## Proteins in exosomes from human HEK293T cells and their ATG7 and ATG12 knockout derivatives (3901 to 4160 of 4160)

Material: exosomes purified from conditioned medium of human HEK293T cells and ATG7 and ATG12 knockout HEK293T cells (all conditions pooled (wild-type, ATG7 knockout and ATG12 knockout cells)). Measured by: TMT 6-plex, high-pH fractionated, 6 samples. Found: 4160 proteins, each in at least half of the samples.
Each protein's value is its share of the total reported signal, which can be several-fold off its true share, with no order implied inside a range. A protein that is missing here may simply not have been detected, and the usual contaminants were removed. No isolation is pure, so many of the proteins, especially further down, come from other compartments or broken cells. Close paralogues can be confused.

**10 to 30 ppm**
Symbol	Description	Annotated in
AP4M1	AP-4 complex subunit mu-1	Golgi and early endosome
CCDC93	Coiled-coil domain-containing protein 93	early endosome
COA3	Cytochrome c oxidase assembly factor 3 homolog, mitochondrial	mitochondrion
COMMD8	COMM domain-containing protein 8	cytoplasm and nucleus
CPOX	Oxygen-dependent coproporphyrinogen-III oxidase, mitochondrial	mitochondrion
CTU1	Cytoplasmic tRNA 2-thiolation protein 1	cytoplasm
CUL7	Cullin-7	cytoplasm and cytoskeleton
CYTH1	Cytohesin-1	cell membrane and cytoplasm
DENND4C	DENN domain-containing protein 4C	cytoplasmic vesicle membrane and cell membrane
DTWD2	tRNA-uridine aminocarboxypropyltransferase 2	cytoplasm and nucleus
EHHADH	Peroxisomal bifunctional enzyme	peroxisome
EIF1AD	Probable RNA-binding protein EIF1AD	nucleus
ESS2	Splicing factor ESS-2 homolog	nucleus
FAM219A	Protein FAM219A	
FUBP3	Far upstream element-binding protein 3	nucleus
LHFPL2	LHFPL tetraspan subfamily member 2 protein	membrane
LIN7B	Protein lin-7 homolog B	cell membrane and basolateral cell membrane
MAN2B1	Lysosomal alpha-mannosidase	lysosome
MANBA	Beta-mannosidase	lysosome
MAP7	Ensconsin	cytoplasm and perinuclear region
MAZ/VEZF1	Myc-associated zinc finger protein	nucleus
MDGA2	MAM domain-containing glycosylphosphatidylinositol anchor protein 2	cell membrane
NDE1	Nuclear distribution protein nudE homolog 1	cytoplasm and cytoskeleton
NFKB1	Nuclear factor NF-kappa-B p105 subunit	cytoplasm and nucleus
NHS	Actin remodeling regulator NHS	apical cell membrane and cell projection
OPA1	Dynamin-like GTPase OPA1, mitochondrial	mitochondrion
ORAI2	Protein orai-2	cell membrane
PEX16	Peroxisomal membrane protein PEX16	peroxisome
POMGNT1	Protein O-linked-mannose beta-1,2-N-acetylglucosaminyltransferase 1	Golgi
PTPN12	Tyrosine-protein phosphatase non-receptor type 12	cytoplasm and cell junction
PUM1	Pumilio homolog 1	cytoplasm and p-body
RADX	RPA-related protein RADX	chromosome
RBM14	RNA-binding protein 14	nucleus and nucleolus
RNASET2	Ribonuclease T2	secreted and lysosome
RTKN	Rhotekin	
SF1	Splicing factor 1	nucleus
SMIM1	Small integral membrane protein 1	cell membrane
SREK1	Splicing regulatory glutamine/lysine-rich protein 1	nucleus
SREK1IP1	Protein SREK1IP1	
TAB1	TGF-beta-activated kinase 1 and MAP3K7-binding protein 1	cytoplasm and cytosol
TENM4	Teneurin-4	cell membrane and cell projection
TJP2	Tight junction protein 2	cell junction and adherens junction
TLNRD1	Talin rod domain-containing protein 1	
TNFRSF1A	Tumor necrosis factor receptor superfamily member 1A	cell membrane and Golgi
TP53RK	EKC/KEOPS complex subunit TP53RK	cytoplasm and nucleus
TPCN1	Two pore channel protein 1	lysosome and endosome membrane
TTC27	Tetratricopeptide repeat protein 27	
TTF1	Transcription termination factor 1	nucleus and nucleolus
UBAP1	Ubiquitin-associated protein 1	cytoplasm and cytosol
VIPAS39	Spermatogenesis-defective protein 39 homolog	cytoplasm and cytoplasmic vesicle
VMA22	Vacuolar ATPase assembly protein VMA22	endosome and lysosome

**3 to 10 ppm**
Gene name	Protein name	Annotated in
ABL2	Tyrosine-protein kinase ABL2	cytoplasm and cytoskeleton
ACSS2	Acetyl-coenzyme A synthetase, cytoplasmic	cytoplasm and cytosol
AGPAT4	1-acyl-sn-glycerol-3-phosphate acyltransferase delta	endoplasmic reticulum
AKAP8L	A-kinase anchor protein 8-like	nucleus and pml body
ANKRD13A	Ankyrin repeat domain-containing protein 13A	cell membrane and late endosome
ANP32E	Acidic leucine-rich nuclear phosphoprotein 32 family member E	cytoplasm and nucleus
ARAP1	Arf-GAP with Rho-GAP domain, ANK repeat and PH domain-containing protein 1	cytoplasm and Golgi
ARHGAP8	Rho GTPase-activating protein 8	
ARL1	ADP-ribosylation factor-like protein 1	Golgi and membrane
ARL6	ADP-ribosylation factor-like protein 6	cell projection and cilium membrane
ARMC9	LisH domain-containing protein ARMC9	cytoplasm and cytoskeleton
ATP10D	Phospholipid-transporting ATPase VD	cell membrane and endoplasmic reticulum
ATP9B	Probable phospholipid-transporting ATPase IIB	Golgi
BCHE	Cholinesterase	secreted
BCL2L13	Bcl-2-like protein 13	mitochondrion and nucleus
BLOC1S2	Biogenesis of lysosome-related organelles complex 1 subunit 2	cytoplasm and cytoskeleton
BMP4	Bone morphogenetic protein 4	secreted and extracellular space
BRD2	Bromodomain-containing protein 2	nucleus and chromosome
BSDC1	BSD domain-containing protein 1	
C17orf58	UPF0450 protein C17orf58	
C2CD2L	Phospholipid transfer protein C2CD2L	endoplasmic reticulum and cell membrane
C2CD4C	C2 calcium-dependent domain-containing protein 4C	
CABIN1	Calcineurin-binding protein cabin-1	nucleus
CARMIL2	Capping protein, Arp2/3 and myosin-I linker protein 2	cytoplasm and cytoskeleton
CCAR1	Cell division cycle and apoptosis regulator protein 1	cytoplasm and perinuclear region
CCDC125	Coiled-coil domain-containing protein 125	cytoplasm
CDC16	Cell division cycle protein 16 homolog	cytoplasm and cytoskeleton
CDK20	Cyclin-dependent kinase 20	nucleus and cytoplasm
CELSR1	Cadherin EGF LAG seven-pass G-type receptor 1	cell membrane
CENPE	Centromere-associated protein E	chromosome and centromere
CEP43	Centrosomal protein 43	cytoplasm and cytoskeleton
CEP85	Centrosomal protein of 85 kDa	cytoplasm and cytoskeleton
CHMP7	Charged multivesicular body protein 7	cytoplasm and nucleus
CHSY1	Chondroitin sulfate synthase 1	Golgi and secreted
CHURC1	Protein Churchill	
CLTCL1	Clathrin heavy chain 2	cytoplasmic vesicle membrane and membrane
COL16A1	Collagen alpha-1(XVI) chain	secreted and extracellular space
CTSF	Cathepsin F	lysosome
DAB2IP	Disabled homolog 2-interacting protein	cytoplasm and cell membrane
DBR1	Lariat debranching enzyme	nucleus
DCAKD	Dephospho-CoA kinase domain-containing protein	
DDHD2	Triacylglycerol hydrolase DDHD2	cytoplasm and cytosol
DDX31	ATP-dependent DNA helicase DDX31	nucleus and nucleolus
DDX39A	ATP-dependent RNA helicase DDX39A	nucleus and cytoplasm
DHX16	Pre-mRNA-splicing factor ATP-dependent RNA helicase DHX16	nucleus and nucleoplasm
DHX38	Pre-mRNA-splicing factor ATP-dependent RNA helicase PRP16	nucleus
DICER1	Endoribonuclease Dicer	cytoplasm and perinuclear region
DISP2	Protein dispatched homolog 2	membrane
DLG5	Disks large homolog 5	cell junction and cell membrane
DMAP1	DNA methyltransferase 1-associated protein 1	nucleus and cytoplasm
DNASE1L1	Deoxyribonuclease-1-like 1	endoplasmic reticulum
EBAG9	Receptor-binding cancer antigen expressed on SiSo cells	Golgi
ELAC2	Zinc phosphodiesterase ELAC protein 2	mitochondrion and nucleus
ERC1	ELKS/Rab6-interacting/CAST family member 1	cytoplasm and cytoskeleton
F8A1	40-kDa huntingtin-associated protein	cytoplasm and nucleus
FAM136A	Protein FAM136A	
FAM20C/FAM20A	Extracellular serine/threonine protein kinase FAM20C	Golgi and secreted
FNDC3A	Fibronectin type-III domain-containing protein 3A	Golgi
FZD8	Frizzled-8	membrane and Golgi
GATD1	Glutamine amidotransferase-like class 1 domain-containing protein 1	secreted and early endosome
GGCX	Vitamin K-dependent gamma-carboxylase	endoplasmic reticulum
GOLGA4	Golgin subfamily A member 4	cytoplasm and Golgi
GRAMD1A	Protein Aster-A	endoplasmic reticulum and cell membrane
GRB10	Growth factor receptor-bound protein 10	cytoplasm
GTF3C5	General transcription factor 3C polypeptide 5	nucleus
H2AC21	Histone H2A type 2-B	nucleus and chromosome
HEATR3	HEAT repeat-containing protein 3	
HERPUD1	Homocysteine-responsive endoplasmic reticulum-resident ubiquitin-like domain member 1 protein	endoplasmic reticulum
HHIP	Hedgehog-interacting protein	cell membrane and secreted
HIF1AN	Hypoxia-inducible factor 1-alpha inhibitor	nucleus and cytoplasm
HIP1R	Huntingtin-interacting protein 1-related protein	cytoplasm and perinuclear region
HNRNPUL1	Heterogeneous nuclear ribonucleoprotein U-like protein 1	nucleus
HOOK1	Protein Hook homolog 1	cytoplasm and cytoskeleton
IFNAR1	Interferon alpha/beta receptor 1	cell membrane and late endosome
IFT74	Intraflagellar transport protein 74 homolog	cell projection and cilium
IGFALS	Insulin-like growth factor-binding protein complex acid labile subunit	secreted and extracellular space
INF2	Inverted formin-2	cytoplasm and perinuclear region
INPP5K	Inositol polyphosphate 5-phosphatase K	endoplasmic reticulum and cytoplasm
IREB2	Iron-responsive element-binding protein 2	cytoplasm
IRF2BP1	Interferon regulatory factor 2-binding protein 1	nucleus
KAZN	Kazrin	cytoplasm and cytoskeleton
KCMF1	E3 ubiquitin-protein ligase KCMF1	cytoplasm and late endosome
KDM5A	Lysine-specific demethylase 5A	nucleus and nucleolus
KMT2A	Histone-lysine N-methyltransferase 2A	nucleus
LPP	Lipoma-preferred partner	nucleus and cytoplasm
LRBA	Lipopolysaccharide-responsive and beige-like anchor protein	cell membrane and endoplasmic reticulum
LRRC4B	Leucine-rich repeat-containing protein 4B	membrane and presynaptic cell membrane
LRRFIP2	Leucine-rich repeat flightless-interacting protein 2	
LUZP1	Leucine zipper protein 1	cytoplasm and cytoskeleton
MAP4K3	Mitogen-activated protein kinase kinase kinase kinase 3	
MED15	Mediator of RNA polymerase II transcription subunit 15	cytoplasm and nucleus
MPG	DNA-3-methyladenine glycosylase	cytoplasm and mitochondrion
MTMR6	Phosphatidylinositol-3,5-bisphosphate 3-phosphatase MTMR6	cytoplasm and endoplasmic reticulum
MTMR9	Myotubularin-related protein 9	cytoplasm and cell projection
MTR	Methionine synthase	cytoplasm
MUS81	Structure-specific endonuclease subunit MUS81	nucleus and nucleolus
MYO1G	Unconventional myosin-Ig	cell membrane and cell projection
NAE1	NEDD8-activating enzyme E1 regulatory subunit	cell membrane
NBEAL2	Neurobeachin-like protein 2	endoplasmic reticulum
NCKAP5L	Nck-associated protein 5-like	cytoplasm and cytoskeleton
NLE1	Notchless protein homolog 1	nucleus and nucleolus
NOCT	Nocturnin	cytoplasm and nucleus
NOL8	Nucleolar protein 8	nucleus and nucleolus
NOP53	Ribosome biogenesis protein NOP53	nucleus and nucleolus
NRDE2	Nuclear exosome regulator NRDE2	nucleus and nucleolus
NRGN	Neurogranin	
NSMCE3	Non-structural maintenance of chromosomes element 3 homolog	cytoplasm and nucleus
NUB1	NEDD8 ultimate buster 1	nucleus
NUBP2	Cytosolic Fe-S cluster assembly factor NUBP2	nucleus and cytoplasm
NUCKS1	Nuclear ubiquitous casein and cyclin-dependent kinase substrate 1	nucleus and chromosome
NUP205	Nuclear pore complex protein Nup205	nucleus and nuclear pore complex
PACC1	Proton-activated chloride channel	cell membrane
PAK1	Serine/threonine-protein kinase PAK 1	cytoplasm and cell junction
PALM2AKAP2	PALM2-AKAP2 fusion protein	apical cell membrane
PCNX3	Pecanex-like protein 3	membrane
PDHX	Pyruvate dehydrogenase protein X component, mitochondrial	mitochondrion
PEX5	Peroxisomal targeting signal 1 receptor	cytoplasm and cytosol
PHOSPHO1	Phosphoethanolamine/phosphocholine phosphatase	extracellular vesicle
PIEZO1	Piezo-type mechanosensitive ion channel component 1	endoplasmic reticulum and cell membrane
PIGO	GPI ethanolamine phosphate transferase 3, catalytic subunit	endoplasmic reticulum
POLD1	DNA polymerase delta catalytic subunit	nucleus
POLD2	DNA polymerase delta subunit 2	nucleus
PPP1R16B	Protein phosphatase 1 regulatory inhibitor subunit 16B	cell membrane and nucleus
PPP1R2/PPP1R2B	Protein phosphatase inhibitor 2	
PQBP1	Polyglutamine-binding protein 1	nucleus and cytoplasmic granule
PRKAR1B	cAMP-dependent protein kinase type I-beta regulatory subunit	cell membrane
PRR5	Proline-rich protein 5	
PTPN2	Tyrosine-protein phosphatase non-receptor type 2	endoplasmic reticulum and nucleus
PUS1	Pseudouridylate synthase 1 homolog	mitochondrion and nucleus
RAB11FIP5	Rab11 family-interacting protein 5	cytoplasm and recycling endosome membrane
RAB29	Ras-related protein Rab-7L1	cell membrane and cytoplasm
RAB36	Ras-related protein Rab-36	Golgi
RABGGTB	Geranylgeranyl transferase type-2 subunit beta	
REL	Proto-oncogene c-Rel	nucleus
REPIN1	DNA-binding protein REPIN1	nucleus and cytoplasm
RETREG3	Reticulophagy regulator 3	endoplasmic reticulum
RNF113A	E3 ubiquitin-protein ligase RNF113A	nucleus
RNF126	E3 ubiquitin-protein ligase RNF126	cytoplasm and nucleus
RNF181	E3 ubiquitin-protein ligase RNF181	
RPAP1	RNA polymerase II-associated protein 1	nucleus
RPAP2	Putative RNA polymerase II subunit B1 CTD phosphatase RPAP2	cytoplasm and nucleus
RRAS	Ras-related protein R-Ras	cell membrane
RRP8	Ribosomal RNA-processing protein 8	nucleus and nucleolus
RSF1	Remodeling and spacing factor 1	nucleus
SCAPER	S phase cyclin A-associated protein in the endoplasmic reticulum	endoplasmic reticulum and nucleus
SCRN3	Secernin-3	
SEC23B	Protein transport protein Sec23B	cytoplasmic vesicle and copii-coated vesicle membrane
SIN3A	Paired amphipathic helix protein Sin3a	nucleus and nucleolus
SLC38A10	Solute carrier family 38 member 10	membrane
SLC9A7	Sodium/hydrogen exchanger 7	Golgi and recycling endosome membrane
SMG8	Nonsense-mediated mRNA decay factor SMG8	
SNF8	Vacuolar-sorting protein SNF8	cytoplasm and endosome membrane
SNIP1	Smad nuclear-interacting protein 1	nucleus
SPTY2D1	Protein SPT2 homolog	nucleus and nucleolus
SRSF8	Serine/arginine-rich splicing factor 8	nucleus
TAB2	TGF-beta-activated kinase 1 and MAP3K7-binding protein 2	membrane and endosome membrane
TAF6L	TAF6-like RNA polymerase II p300/CBP-associated factor-associated factor 65 kDa subunit 6L	nucleus
TBC1D31	TBC1 domain family member 31	cytoplasm and cytoskeleton
TC2N	Tandem C2 domains nuclear protein	nucleus
TFCP2	Alpha-globin transcription factor CP2	nucleus
TIMM44	Mitochondrial import inner membrane translocase subunit TIM44	mitochondrion
TKFC	Triokinase/FMN cyclase	
TMEM120A	Transmembrane protein 120A	cell membrane and nucleus
TMEM222	Transmembrane protein 222	membrane and cell projection
TMEM259	Membralin	endoplasmic reticulum
TNFSF9	Tumor necrosis factor ligand superfamily member 9	membrane
TNPO2	Transportin-2	cytoplasm and nucleus
TOR2A	Torsin-2A	endoplasmic reticulum
TPR	Nucleoprotein TPR	nucleus and nuclear pore complex
TSPAN5	Tetraspanin-5	cell membrane
TSR3	18S rRNA aminocarboxypropyltransferase	cytoplasm
TUB	Tubby protein homolog	cytoplasm and nucleus
UBC	Polyubiquitin-B	
UBE3A	Ubiquitin-protein ligase E3A	cytoplasm and nucleus
UBE4A	Ubiquitin conjugation factor E4 A	cytoplasm
URB2	Unhealthy ribosome biogenesis protein 2 homolog	nucleus and nucleolus
USP16	Ubiquitin carboxyl-terminal hydrolase 16	nucleus and cytoplasm
USP19	Ubiquitin carboxyl-terminal hydrolase 19	endoplasmic reticulum
USP22/USP27X	Ubiquitin carboxyl-terminal hydrolase 22	nucleus and cytoplasm
USP36	Ubiquitin carboxyl-terminal hydrolase 36	nucleus and nucleolus
VLDLR	Very low-density lipoprotein receptor	cell membrane and membrane
VPS53	Vacuolar protein sorting-associated protein 53 homolog	Golgi and endosome membrane
WNK2	Serine/threonine-protein kinase WNK2	cytoplasm and cell membrane
XIAP	E3 ubiquitin-protein ligase XIAP	cytoplasm and nucleus
YIPF2	Protein YIPF2	Golgi and late endosome membrane
ZC3H11A/ZC3H11B	Zinc finger CCCH domain-containing protein 11A	nucleus
ZDHHC9	Palmitoyltransferase ZDHHC9	endoplasmic reticulum and Golgi
ZFC3H1	Zinc finger C3H1 domain-containing protein	nucleus
ZFYVE27	Protrudin	recycling endosome membrane and endoplasmic reticulum
ZNF41	Zinc finger protein 41	nucleus
ZNF638	Zinc finger protein 638	nucleus
ZNF687	Zinc finger protein 687	cytoplasm and nucleus

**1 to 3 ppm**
Gene	Description	Annotated in
ABTB2	Ankyrin repeat and BTB/POZ domain-containing protein 2	
CARS1	Cysteine--tRNA ligase, cytoplasmic	cytoplasm
COMMD1	COMM domain-containing protein 1	nucleus and cytoplasm
DOP1B	Protein DOP1B	early endosome membrane and Golgi
FAM174A	Membrane protein FAM174A	membrane
GNL3L	Guanine nucleotide-binding protein-like 3-like protein	nucleus and nucleolus
JAG1	Protein jagged-1	membrane and cell membrane
MGA	MAX gene-associated protein	nucleus
MSH3	DNA mismatch repair protein Msh3	
PNMA8A	Paraneoplastic antigen-like protein 8A	
SESTD1	SEC14 domain and spectrin repeat-containing protein 1	
TGS1	Trimethylguanosine synthase	cytoplasm and nucleus
TPST2	Protein-tyrosine sulfotransferase 2	Golgi
XPO7	Exportin-7	cytoplasm and nucleus

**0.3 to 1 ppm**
Gene	Description	Annotated in
CIR1	Corepressor interacting with RBPJ 1	nucleus and cytoplasm
UBQLN2	Ubiquilin-2	cytoplasm and nucleus

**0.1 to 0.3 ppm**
Gene	Protein name	Annotated in
DHRS13	Dehydrogenase/reductase SDR family member 13	secreted